**Protein mab-21-like 4 (MAB21L4), Homo sapiens**

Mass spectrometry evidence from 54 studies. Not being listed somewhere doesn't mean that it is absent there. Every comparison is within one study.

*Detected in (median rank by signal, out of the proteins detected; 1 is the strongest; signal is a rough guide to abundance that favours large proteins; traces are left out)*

  organotypic epidermis: #390 of 6700 (1 study)
  skin organoid epidermis: #530 of 7100 (1 study)
  esophageal epithelium: #500 of 2500 (1 study)
  sputum: #520 of 1900 (2 studies, 450 to 600)
  saliva (microbial community with Homo sapiens): #620 of 1100 (1 study)
  esophagus: #1000 of 2800 (6 studies, 440 to 3300)
  saliva: #680 of 1200 (1 study)
  gingival crevicular fluid (Homo sapiens with microbial community): #1000 of 2500 (1 study)
  stratum corneum: #1200 of 3500 (1 study)
  epidermis: #970 of 2100 (2 studies, 680 to 1300)
  urine: #1000 of 2300 (1 study)
  bronchial epithelial cells (Homo sapiens with Severe acute respiratory syndrome coronavirus 2): #1600 of 5400 (1 study)
  skin: #1600 of 4300 (2 studies, 940 to 2200)
  amniotic fluid cells: #1300 of 2700 (1 study)
  bronchial epithelial cells (Homo sapiens with Severe acute respiratory syndrome-related coronavirus): #1900 of 5400 (1 study)
  jejunal enteroids: #2100 of 6700 (1 study)
  granulosa cells: #2000 of 5700 (1 study)
  uterine fluid: #1600 of 2400 (1 study)
  jejunal enterocytes: #2600 of 6200 (1 study)
  CHLA-266 cells: #1800 of 2700 (1 study)
  jejunal mucosa: #2900 of 6400 (1 study)
  OE33 cells: #3000 of 5500 (1 study)
  tonsil: #3200 of 5000 (1 study)
  lung: #4200 of 8800 (3 studies, 2700 to 5800)
  bronchial epithelial cells: #3300 of 5500 (1 study)
  DLD-1 cells: #4400 of 8100 (2 studies, 3800 to 5000)
  MCF10A cells: #4200 of 6300 (1 study)
  enteroids: #4400 of 6300 (1 study)
  colon organoids: #4800 of 7500 (1 study)
  H441 cells: #5000 of 7700 (2 studies, 4900 to 5100)
  MDA-MB-468 cells: #6100 of 11000 (1 study)
  head and neck squamous cell carcinoma tumor: #5700 of 9200 (1 study)
  SNU-C5 cells (Homo sapiens with Escherichia coli): #6300 of 9100 (1 study)
  Merkel cell carcinoma xenograft tumor (Homo sapiens with Mus musculus): #7100 of 11000 (1 study)

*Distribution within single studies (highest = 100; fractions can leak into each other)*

  SK-BR-3 cells 100, HCC1954 cells 45, HCC1937 cells 22, HCC70 cells 19, down to BT-549 cells 12
  MDA-MB-468 cells 100, MDA-MB-453 cells 52, MDA-MB-231 cells 43, HCC1937 cells 33, down to BT-549 cells 16
  HuH-6 cells 100, Hep3B cells 54, HepG2 cells 3
  Huh-6 cells 100, Hep3B cells 54, HepG2 cells 3

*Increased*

  gefitinib (48 h) vs untreated, both with BCL6 siRNA [human A431 epidermoid carcinoma cells]: 1.7-fold (n=3)
  DZNep vs vehicle, mock-infected [primary normal human bronchial epithelial cells (NHBE) grown in culture]: 3.5-fold (n=6)
  DZNep vs vehicle, SARS-CoV-2 infected [primary normal human bronchial epithelial cells (NHBE) grown in culture]: 1.6-fold (n=6)
  SARS-CoV infection vs mock, both vehicle-treated [primary normal human bronchial epithelial cells (NHBE) grown in culture]: 3.8-fold (n=6)
  SARS-CoV-2 infection vs mock, both vehicle-treated [primary normal human bronchial epithelial cells (NHBE) grown in culture]: 4.5-fold (n=6)
  doxycycline-induced EWSR1-FLI1 knockdown vs untreated [human CHLA-10 Ewing sarcoma cells with doxycycline-inducible EWSR1-FLI1 shRNA]: 1.8-fold (n=3)
  5 uM brequinar (24 h) vs DMSO [human PaTu-8902 pancreatic cancer cells]: 1.3-fold (n=3)
  5 uM brequinar (7 days) vs DMSO [human PaTu-8902 pancreatic cancer cells]: 1.5-fold (n=3)
  hypoxia vs normoxia, both at pH 6.4 [human SW1222 colorectal cancer cells]: 3.1-fold (n=3)
  acidic pH 6.4 vs pH 7.4, both in hypoxia [human SW1222 colorectal cancer cells]: 3-fold (n=3)

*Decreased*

  22Rv1 prostate cancer cells vs benign RWPE-1 cells, both in MEM [human 22Rv1 prostate cancer cells vs human RWPE-1 benign prostate epithelial cells]: quantified only in RWPE-1 MEM (n=3)
  KIF3A knockdown vs control siRNA [human CHLA-266 atypical teratoid/rhabdoid tumor cells]: 2.1-fold (n=4)
  active eosinophilic esophagitis vs controls without active disease [esophageal biopsies from people]: 1.8-fold (n=15)
  Barrett's esophagus vs normal esophagus [esophageal biopsies from humans]: 2.8-fold (n=5)
  PNPLA3-I148M vs wild-type PNPLA3 [human Hep3B hepatoma cells with endogenous PNPLA3 (HiBiT-tagged)]: 1.4-fold (n=8)
  LNCaP prostate cancer cells vs benign RWPE-1 cells, both in MEM [human LNCaP prostate cancer cells vs human RWPE-1 benign prostate epithelial cells]: quantified only in RWPE-1 MEM (n=3)
  compound T (48 h) vs DMSO [human LNCaP cells]: 3.1-fold (n=3)
  lung tumor vs normal tumor-adjacent tissue [lung tissue of non-small cell lung cancer patients]: 3-fold (n=25)
  squamous cell carcinoma vs adenocarcinoma [early-stage non-small cell lung cancer tumours]: 1.6-fold (n=32)
  large cell carcinoma vs adenocarcinoma [early-stage non-small cell lung cancer tumours]: 1.6-fold (n=22)
  PC3 prostate cancer cells vs benign RWPE-1 cells, both in MEM [human PC3 prostate cancer cells vs human RWPE-1 benign prostate epithelial cells]: quantified only in RWPE-1 MEM (n=3)
  SW620 vs SW480 cells [human SW620 colorectal adenocarcinoma cells vs human SW480 colorectal adenocarcinoma cells]: 1.4-fold (n=3)